[histone H3]-trimethyl-L-lysine(27) demethylase (KDM6A), Gallus gallus [A0A8V0Y9D2]

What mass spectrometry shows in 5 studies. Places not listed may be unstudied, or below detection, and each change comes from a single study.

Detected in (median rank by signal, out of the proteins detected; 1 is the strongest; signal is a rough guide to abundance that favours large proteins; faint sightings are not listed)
  liver  no. 2400 of 5300 (1 study)
  bursa of Fabricius (Gallus gallus with Reticuloendotheliosis virus)  no. 2400 of 5600 (1 study)
  DT40 cells  no. 3500 of 6100 (1 study)

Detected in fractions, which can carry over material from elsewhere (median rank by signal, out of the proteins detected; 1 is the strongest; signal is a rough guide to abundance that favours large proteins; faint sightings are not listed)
  DT40 cells, chromatin  no. 880 of 4200 (1 study)

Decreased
  day 6 vs day 1 of chondrogenic culture [chondrogenic micromass cultures from chicken embryonic limb bud chondroprogenitor cells]: 2× (n=3)